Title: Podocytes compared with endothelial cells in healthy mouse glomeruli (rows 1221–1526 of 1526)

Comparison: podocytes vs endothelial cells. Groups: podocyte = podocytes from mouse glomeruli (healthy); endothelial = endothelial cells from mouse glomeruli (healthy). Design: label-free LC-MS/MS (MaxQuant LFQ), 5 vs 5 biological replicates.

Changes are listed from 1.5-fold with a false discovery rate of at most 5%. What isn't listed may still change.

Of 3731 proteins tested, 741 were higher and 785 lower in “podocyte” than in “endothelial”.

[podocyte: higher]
gene	protein_name	fold	q
Pigk	GPI-anchor transamidase	1.8×	0.004
Cap1	Adenylyl cyclase-associated protein 1	1.8×	0.005
Itgb1	Integrin beta-1	1.8×	0.001
RO60	RNA-binding protein Ro60	1.8×	0.04
Acaa1a/Acaa1b	3-ketoacyl-CoA thiolase A, peroxisomal	1.8×	0.002
Elp1	Elongator complex protein 1	1.8×	0.008
Sbf2	Myotubularin-related protein 13	1.8×	0.01
Aldh9a1	4-trimethylaminobutyraldehyde dehydrogenase	1.8×	0.0007
Nme2	Nucleoside diphosphate kinase B	1.8×	0.0003
Fam210a	Protein FAM210A	1.8×	0.03
Scrib	Protein scribble homolog	1.8×	0.001
Gbe1	1,4-alpha-glucan-branching enzyme	1.8×	0.05
Itpr1	Inositol 1,4,5-trisphosphate-gated calcium channel ITPR1	1.8×	0.0009
Golga2	Golgin subfamily A member 2	1.8×	0.03
Rpn2	Dolichyl-diphosphooligosaccharide--protein glycosyltransferase subunit 2	1.8×	0.03
Hspa5	Endoplasmic reticulum chaperone BiP	1.8×	0.001
Cyb5a	Cytochrome b5	1.8×	0.02
Prkcsh	Glucosidase 2 subunit beta	1.8×	0.0009
Wdr26	WD repeat-containing protein 26	1.8×	0.03
Slc9a6	Sodium/hydrogen exchanger 6	1.8×	0.03
Ipo4	Importin-4	1.8×	0.04
Galnt2	Polypeptide N-acetylgalactosaminyltransferase 2	1.8×	0.01
Snx13	Sorting nexin-13	1.8×	0.01
Hibch	3-hydroxyisobutyryl-CoA hydrolase, mitochondrial	1.8×	0.01
Erlec1	Endoplasmic reticulum lectin 1	1.8×	0.02
Poldip2	Polymerase delta-interacting protein 2	1.8×	0.03
Hagh	Hydroxyacylglutathione hydrolase, mitochondrial	1.8×	0.009
Tanc1	Protein TANC1	1.8×	0.002
Lamp2	Lysosome-associated membrane glycoprotein 2	1.7×	0.01
Ech1	Delta(3,5)-Delta(2,4)-dienoyl-CoA isomerase, mitochondrial	1.7×	0.01
P4hb	Protein disulfide-isomerase	1.7×	0.002
Thnsl2	Threonine synthase-like 2	1.7×	0.02
Anxa1	Annexin A1	1.7×	0.03
Pigs	GPI-anchor transamidase component PIGS	1.7×	0.01
Gpaa1	GPI-anchor transamidase component GPAA1	1.7×	0.01
Prps1	Ribose-phosphate pyrophosphokinase 1	1.7×	0.005
Abcf2	ATP-binding cassette sub-family F member 2	1.7×	0.001
Mtx1	Metaxin-1	1.7×	0.005
Tmed10	Transmembrane emp24 domain-containing protein 10	1.7×	0.009
Arhgef12	Rho guanine nucleotide exchange factor 12	1.7×	0.002
Atp6v0d1	V-type proton ATPase subunit d 1	1.7×	0.002
Nherf2	Na(+)/H(+) exchange regulatory cofactor NHE-RF2	1.7×	0.01
Ahcyl2	Putative adenosylhomocysteinase 3	1.7×	0.007
Tecr	Very-long-chain enoyl-CoA reductase	1.7×	0.02
Opa1	Dynamin-like GTPase OPA1, mitochondrial	1.7×	0.003
Prpsap1	Phosphoribosyl pyrophosphate synthase-associated protein 1	1.7×	0.02
Cisd1	CDGSH iron-sulfur domain-containing protein 1	1.7×	0.01
Mrpl49	Large ribosomal subunit protein mL49	1.7×	0.02
Txnrd1	Thioredoxin reductase 1, cytoplasmic	1.7×	0.01
Atp6v1c1	V-type proton ATPase subunit C 1	1.7×	0.01
Mesd	LRP chaperone MESD	1.7×	0.005
Agap3	Arf-GAP with GTPase, ANK repeat and PH domain-containing protein 3	1.7×	0.01
Yipf5	Protein YIPF5	1.7×	0.05
Ufc1	Ubiquitin-fold modifier-conjugating enzyme 1	1.7×	0.05
Pdxdc1	Pyridoxal-dependent decarboxylase domain-containing protein 1	1.7×	0.02
Ilk	Scaffold protein ILK	1.7×	0.003
Cisd2	CDGSH iron-sulfur domain-containing protein 2	1.7×	0.01
Pfkm	ATP-dependent 6-phosphofructokinase, muscle type	1.7×	0.005
Lrpprc	Leucine-rich PPR motif-containing protein, mitochondrial	1.7×	0.002
Hexb	Beta-hexosaminidase subunit beta	1.7×	0.03
Capzb	F-actin-capping protein subunit beta	1.7×	0.002
Otud7b	OTU domain-containing protein 7B	1.7×	0.04
Sec61a1	Protein transport protein Sec61 subunit alpha isoform 1	1.7×	0.01
Crlf3	Cytokine receptor-like factor 3	1.7×	0.008
Tmt1a	Methyltransferase like 7A1	1.7×	0.009
Pgrmc1	Membrane-associated progesterone receptor component 1	1.7×	0.005
Ganab	Neutral alpha-glucosidase AB	1.7×	0.0006
Mdh1	Malate dehydrogenase, cytoplasmic	1.7×	0.02
Tmed5	Transmembrane emp24 domain-containing protein 5	1.7×	0.02
Aaas	Aladin	1.7×	0.007
Atp6v1a	V-type proton ATPase catalytic subunit A	1.7×	0.03
Atad1	Outer mitochondrial transmembrane helix translocase	1.7×	0.007
Agpat1	1-acyl-sn-glycerol-3-phosphate acyltransferase alpha	1.6×	0.04
Hddc3	Guanosine-3',5'-bis(diphosphate) 3'-pyrophosphohydrolase MESH1	1.6×	0.008
Cops6	COP9 signalosome complex subunit 6	1.6×	0.02
Slc30a5	Proton-coupled zinc antiporter SLC30A5	1.6×	0.01
Glb1	Beta-galactosidase	1.6×	0.02
Ralgapa1	Ral GTPase-activating protein subunit alpha-1	1.6×	0.02
Ist1	IST1 homolog	1.6×	0.04
Sec24c	SEC24 homolog C, COPII coat complex component	1.6×	0.003
Sos2	Son of sevenless homolog 2	1.6×	0.01
Man2b1	Lysosomal alpha-mannosidase	1.6×	0.04
Nsdhl	Sterol-4-alpha-carboxylate 3-dehydrogenase, decarboxylating	1.6×	0.02
Tfg	TFG protein	1.6×	0.04
Cat	Catalase	1.6×	0.01
Rab6a	Ras-related protein Rab-6A	1.6×	0.002
Hint1	Adenosine 5'-monophosphoramidase HINT1	1.6×	0.02
Eif2b3	Translation initiation factor eIF2B subunit gamma	1.6×	0.02
Aldh4a1	Delta-1-pyrroline-5-carboxylate dehydrogenase, mitochondrial	1.6×	0.03
Mon2	Protein MON2 homolog	1.6×	0.002
Phpt1	14 kDa phosphohistidine phosphatase	1.6×	0.02
Csde1	Cold shock domain-containing protein E1	1.6×	0.004
Txnl1	Thioredoxin-like protein 1	1.6×	0.006
Npepps	Puromycin-sensitive aminopeptidase	1.6×	0.02
Nudt16l1	Tudor-interacting repair regulator protein	1.6×	0.02
Ccdc90b	Coiled-coil domain-containing protein 90B, mitochondrial	1.6×	0.03
Nudt5	ADP-sugar pyrophosphatase	1.6×	0.01
Pgd	6-phosphogluconate dehydrogenase, decarboxylating	1.6×	0.03
Rptor	Regulatory-associated protein of mTOR	1.6×	0.02
Ctsz	Cathepsin Z	1.6×	0.03
Hsd17b10	3-hydroxyacyl-CoA dehydrogenase type-2	1.6×	0.01
Tut7	Terminal uridylyltransferase 7	1.6×	0.02
Ola1	Obg-like ATPase 1	1.6×	0.03
Ddx50	ATP-dependent RNA helicase DDX50	1.6×	0.02
Ergic2	Endoplasmic reticulum-Golgi intermediate compartment protein 2	1.6×	0.04
Dars1	Aspartate--tRNA ligase, cytoplasmic	1.6×	0.01
Tsn	Translin	1.6×	0.01
Mtmr1	Phosphatidylinositol-3-phosphate phosphatase MTMR1	1.6×	0.04
Hsdl1	Inactive hydroxysteroid dehydrogenase-like protein 1	1.6×	0.02
Rps6ka3	Ribosomal protein S6 kinase alpha-3	1.6×	0.008
Cul4b	Cullin-4B	1.6×	0.01
Lrpap1	Alpha-2-macroglobulin receptor-associated protein	1.6×	0.02
Mfn2	Mitofusin-2	1.6×	0.04
Mlst8	Target of rapamycin complex subunit LST8	1.6×	0.02
Eif3k	Eukaryotic translation initiation factor 3 subunit K	1.6×	0.05
Ndufb11	NADH dehydrogenase [ubiquinone] 1 beta subcomplex subunit 11, mitochondrial	1.6×	0.04
Ube3a	Ubiquitin-protein ligase E3A	1.6×	0.02
Acp1	Low molecular weight phosphotyrosine protein phosphatase	1.6×	0.03
Efr3a	Protein EFR3 homolog A	1.6×	0.04
Erp44	Endoplasmic reticulum resident protein 44	1.5×	0.01
Akr1b1	Aldo-keto reductase family 1 member B1	1.5×	0.05
Usp9x	Ubiquitin carboxyl-terminal hydrolase 9X	1.5×	0.01
Mapre3	Microtubule-associated protein RP/EB family member 3	1.5×	0.04
Ivd	Isovaleryl-CoA dehydrogenase, mitochondrial	1.5×	0.01
Arhgef11	Rho guanine nucleotide exchange factor 11	1.5×	0.05
Klc4	Kinesin light chain 4	1.5×	0.04
Nfs1	Cysteine desulfurase	1.5×	0.02
Nptn	Neuroplastin	1.5×	0.05
Cryz	Quinone oxidoreductase	1.5×	0.02
Cpne3	Copine-3	1.5×	0.01
Eno1	Alpha-enolase	1.5×	0.01
Tom1l2	TOM1-like protein 2	1.5×	0.02
Samm50	Sorting and assembly machinery component 50 homolog	1.5×	0.008
Ube2m	NEDD8-conjugating enzyme Ubc12	1.5×	0.03
Marchf5	E3 ubiquitin-protein ligase MARCHF5	1.5×	0.02
Ssr1	Translocon-associated protein subunit alpha	1.5×	0.05
Mmut	Methylmalonyl-CoA mutase, mitochondrial	1.5×	0.01
Eprs1	Bifunctional glutamate/proline--tRNA ligase	1.5×	0.02
Cyc1	Cytochrome c1, heme protein, mitochondrial	1.5×	0.04
Tm9sf2	Transmembrane 9 superfamily member 2	1.5×	0.02
Sod2	Superoxide dismutase [Mn], mitochondrial	1.5×	0.008
Ptgr2	Prostaglandin reductase 2	1.5×	0.03

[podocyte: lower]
gene	protein	fold	q
Arhgap29	Rho GTPase-activating protein 29	1.8×	0.01
Phf6	PHD finger protein 6	1.8×	0.001
Hdgfl2	Hepatoma-derived growth factor-related protein 2	1.8×	0.0006
Arid1b	AT-rich interactive domain-containing protein 1B	1.8×	0.01
Arhgdia	Rho GDP-dissociation inhibitor 1	1.8×	0.0007
Api5	Apoptosis inhibitor 5	1.8×	0.002
Klc1	Kinesin light chain 1	1.8×	0.004
Rap2a	Ras-related protein Rap-2a	1.8×	0.02
Cyp2d22	Cytochrome P450	1.8×	0.009
Hcfc1	Host cell factor 1	1.8×	0.001
Gopc	Golgi-associated PDZ and coiled-coil motif-containing protein	1.8×	0.008
Mecp2	Methyl-CpG-binding protein 2	1.8×	0.001
Gdi2	Rab GDP dissociation inhibitor beta	1.8×	0.01
Terf2ip	Telomeric repeat-binding factor 2-interacting protein 1	1.8×	0.03
Gsr	Glutathione reductase, mitochondrial	1.8×	0.04
Yy1	Transcriptional repressor protein YY1	1.8×	0.02
Rtf1	RNA polymerase-associated protein RTF1 homolog	1.8×	0.02
Wdr13	WD repeat-containing protein 13	1.8×	0.003
Ints7	Integrator complex subunit 7	1.8×	0.005
Chtop	Chromatin target of PRMT1 protein	1.8×	0.05
Rnf20	E3 ubiquitin-protein ligase BRE1A	1.8×	0.009
Hip1	Huntingtin-interacting protein 1	1.8×	0.001
Znf207	BUB3-interacting and GLEBS motif-containing protein ZNF207	1.8×	0.003
Rbbp4	Histone-binding protein RBBP4	1.8×	0.002
Arhgef1	Rho guanine nucleotide exchange factor 1	1.8×	0.003
Cpm	Carboxypeptidase M	1.8×	0.02
Ldha	L-lactate dehydrogenase A chain	1.8×	0.03
Smarca4	SWI/SNF-related matrix-associated actin-dependent regulator of chromatin subfamily A member 4	1.8×	0.0008
Rbm17	Splicing factor 45	1.8×	0.005
Ctbp1	C-terminal-binding protein 1	1.8×	0.01
Mcc	Mutated in colorectal cancers	1.8×	0.007
Dnajc8	DnaJ homolog subfamily C member 8	1.8×	0.002
Akt1	RAC-alpha serine/threonine-protein kinase	1.8×	0.01
Fasn	Fatty acid synthase	1.8×	0.008
Relch	RAB11-binding protein RELCH	1.8×	0.03
Glud1	Glutamate dehydrogenase 1, mitochondrial	1.8×	0.002
Ktn1	Kinectin 1	1.8×	0.002
Cdkn2aip	CDKN2A-interacting protein	1.8×	0.02
Rps28	Small ribosomal subunit protein eS28	1.8×	0.02
Ints2	Integrator complex subunit 2	1.8×	0.01
Stag2	Cohesin subunit SA-2	1.8×	0.03
Spr	Sepiapterin reductase	1.8×	0.02
Sbds	Ribosome maturation protein SBDS	1.8×	0.002
Ctdspl2	CTD small phosphatase-like protein 2	1.8×	0.04
Pdap1	28 kDa heat- and acid-stable phosphoprotein	1.8×	0.03
Emd	Emerin	1.8×	0.02
Fen1	Flap endonuclease 1	1.7×	0.008
Bclaf1	Bcl-2-associated transcription factor 1	1.7×	0.02
Dguok	Deoxyguanosine kinase, mitochondrial	1.7×	0.05
Mpst	3-mercaptopyruvate sulfurtransferase	1.7×	0.009
Ccdc22	Coiled-coil domain-containing protein 22	1.7×	0.008
Edf1	Endothelial differentiation-related factor 1	1.7×	0.008
Ptbp1	Polypyrimidine tract-binding protein 1	1.7×	0.007
Nup85	Nuclear pore complex protein Nup85	1.7×	0.01
Mtdh	Protein LYRIC	1.7×	0.01
Pitpnb	Phosphatidylinositol transfer protein beta isoform	1.7×	0.02
Acsl5	Long-chain-fatty-acid--CoA ligase 5	1.7×	0.008
Sltm	SAFB-like transcription modulator	1.7×	0.007
Men1	Menin	1.7×	0.02
Prp4k	Serine/threonine-protein kinase PRP4 homolog	1.7×	0.02
Arrb2	Beta-arrestin-2	1.7×	0.03
Ddx23	Probable ATP-dependent RNA helicase DDX23	1.7×	0.005
Adss2	Adenylosuccinate synthetase isozyme 2	1.7×	0.04
Nudc	Nuclear migration protein nudC	1.7×	0.01
Fubp3	Far upstream element (FUSE) binding protein 3	1.7×	0.01
Mbnl1	Muscleblind-like protein 1	1.7×	0.04
Tecpr1	Tectonin beta-propeller repeat-containing protein 1	1.7×	0.008
Exoc8	Exocyst complex component 8	1.7×	0.006
Nsfl1c	NSFL1 cofactor p47	1.7×	0.01
Tgfbrap1	Transforming growth factor-beta receptor-associated protein 1	1.7×	0.03
Rangap1	Ran GTPase-activating protein 1	1.7×	0.005
Rasa1	Ras GTPase-activating protein 1	1.7×	0.004
Wtap	Pre-mRNA-splicing regulator WTAP	1.7×	0.02
Hnrnpf	Heterogeneous nuclear ribonucleoprotein F	1.7×	0.03
Tnpo1	Transportin-1	1.7×	0.003
Ago2	Protein argonaute-2	1.7×	0.004
Nrm	Nurim	1.7×	0.01
Agtrap	Type-1 angiotensin II receptor-associated protein	1.7×	0.02
Rbm10	RNA-binding protein 10	1.7×	0.02
Nqo2	Ribosyldihydronicotinamide dehydrogenase [quinone]	1.7×	0.02
Ints4	Integrator complex subunit 4	1.7×	0.02
IntS13	Integrator complex subunit 13	1.7×	0.04
Tpr	Nucleoprotein TPR	1.7×	0.0007
Nmi	N-myc-interactor	1.7×	0.009
Nf2	Merlin	1.7×	0.05
Por	NADPH--cytochrome P450 reductase	1.7×	0.01
Shoc2	Leucine-rich repeat protein SHOC-2	1.7×	0.008
Dusp3	Dual specificity protein phosphatase 3	1.7×	0.003
Acsf2	Medium-chain acyl-CoA ligase ACSF2, mitochondrial	1.7×	0.01
Hspg2	Basement membrane-specific heparan sulfate proteoglycan core protein	1.7×	0.02
Abcb10	ATP-binding cassette sub-family B member 10, mitochondrial	1.7×	0.02
Fbxo22	F-box only protein 22	1.7×	0.02
Acin1	Apoptotic chromatin condensation inducer in the nucleus	1.7×	0.008
Uvrag	UV radiation resistance-associated protein	1.7×	0.02
Mfap1	Microfibrillar-associated protein 1	1.7×	0.005
Tuba4a	Tubulin alpha-4A chain	1.6×	0.05
Abr	Active breakpoint cluster region-related protein	1.6×	0.02
Psmd9	26S proteasome non-ATPase regulatory subunit 9	1.6×	0.01
Exoc5	Exocyst complex component 5	1.6×	0.05
Bcam	Basal cell adhesion molecule	1.6×	0.006
H2az2/H2az1	Histone H2A.V	1.6×	0.02
Tagln2	Transgelin-2	1.6×	0.02
Sfpq	Splicing factor, proline- and glutamine-rich	1.6×	0.001
Paf1	RNA polymerase II-associated factor 1 homolog	1.6×	0.04
Reps1	RalBP1-associated Eps domain-containing protein 1	1.6×	0.01
Sun1	SUN domain-containing protein 1	1.6×	0.01
Eps15	Epidermal growth factor receptor substrate 15	1.6×	0.02
Rab12	Ras-related protein Rab-12	1.6×	0.005
Papola	Poly(A) polymerase alpha	1.6×	0.02
Exoc1	Exocyst complex component 1	1.6×	0.03
Pcyt1a	Choline-phosphate cytidylyltransferase A	1.6×	0.004
Dhx38	Pre-mRNA-splicing factor ATP-dependent RNA helicase PRP16	1.6×	0.03
Aldh2	Aldehyde dehydrogenase, mitochondrial	1.6×	0.02
Nup37	Nucleoporin Nup37	1.6×	0.03
Prkaa1	5'-AMP-activated protein kinase catalytic subunit alpha-1	1.6×	0.03
F11r	Junctional adhesion molecule A	1.6×	0.005
Xpo4	Exportin-4	1.6×	0.05
Dync1i2	Cytoplasmic dynein 1 intermediate chain 2	1.6×	0.01
Parp1	Poly [ADP-ribose] polymerase 1	1.6×	0.009
Pacsin2	Protein kinase C and casein kinase substrate in neurons protein 2	1.6×	0.002
Dus3l	tRNA-dihydrouridine(47) synthase [NAD(P)(+)]-like	1.6×	0.02
Blvra	Biliverdin reductase A	1.6×	0.006
Chmp1b2	Charged multivesicular body protein 1B2	1.6×	0.03
Ddx17	Probable ATP-dependent RNA helicase DDX17	1.6×	0.004
Ctdp1	RNA polymerase II subunit A C-terminal domain phosphatase	1.6×	0.02
Rsf1	Remodeling and spacing factor 1	1.6×	0.02
Usp39	Ubiquitin carboxyl-terminal hydrolase 39	1.6×	0.003
Prrc2c	Protein PRRC2C	1.6×	0.04
Supt5h	Transcription elongation factor SPT5	1.6×	0.02
Snx5	Sorting nexin-5	1.6×	0.04
Zmynd8	Zinc finger, MYND-type containing 8	1.6×	0.05
Vdac3	Non-selective voltage-gated ion channel VDAC3	1.6×	0.02
Usp3	Ubiquitin carboxyl-terminal hydrolase 3	1.6×	0.02
Ranbp2	E3 SUMO-protein ligase RanBP2	1.6×	0.004
Camk2g	Calcium/calmodulin-dependent protein kinase type II subunit gamma	1.6×	0.03
Ppp2r2a	Serine/threonine-protein phosphatase 2A 55 kDa regulatory subunit B alpha isoform	1.6×	0.01
Rps21	Small ribosomal subunit protein eS21	1.6×	0.02
Baz1b	Tyrosine-protein kinase BAZ1B	1.6×	0.006
Ppp3ca	Protein phosphatase 3 catalytic subunit alpha	1.6×	0.008
Nras	GTPase NRas	1.6×	0.05
Srsf2	Serine/arginine-rich splicing factor 2	1.6×	0.01
Ctnnbl1	Beta-catenin-like protein 1	1.6×	0.01
Abi1	Abl interactor 1	1.6×	0.006
Ago3	Protein argonaute-3	1.6×	0.02
Smarca5	SWI/SNF-related matrix-associated actin-dependent regulator of chromatin subfamily A member 5	1.6×	0.004
Pgp	Glycerol-3-phosphate phosphatase	1.5×	0.03
Rps26	Small ribosomal subunit protein eS26	1.5×	0.01
Luc7l	Putative RNA-binding protein Luc7-like 1	1.5×	0.03
H3-3a/H3-5	Histone H3.3	1.5×	0.02
Ddx21	Nucleolar RNA helicase 2	1.5×	0.001
Nxf1	Nuclear RNA export factor 1	1.5×	0.009
Rnmt	mRNA cap guanine-N(7) methyltransferase	1.5×	0.04
Thoc1	THO complex subunit 1	1.5×	0.007
Cnp	2',3'-cyclic-nucleotide 3'-phosphodiesterase	1.5×	0.04
Septin7	Septin	1.5×	0.01
Plod1	Procollagen-lysine,2-oxoglutarate 5-dioxygenase 1	1.5×	0.04
Smarcc2	SWI/SNF complex subunit SMARCC2	1.5×	0.004
Wars1	Tryptophan--tRNA ligase, cytoplasmic	1.5×	0.02
Smc3	Structural maintenance of chromosomes protein 3	1.5×	0.003
Exoc4	Exocyst complex component 4	1.5×	0.03
Mta2	Metastasis-associated protein MTA2	1.5×	0.008
Prpf40a	Pre-mRNA-processing factor 40 homolog A	1.5×	0.01
Mtrex	Exosome RNA helicase MTR4	1.5×	0.02
Pi4ka	Phosphatidylinositol 4-kinase alpha	1.5×	0.01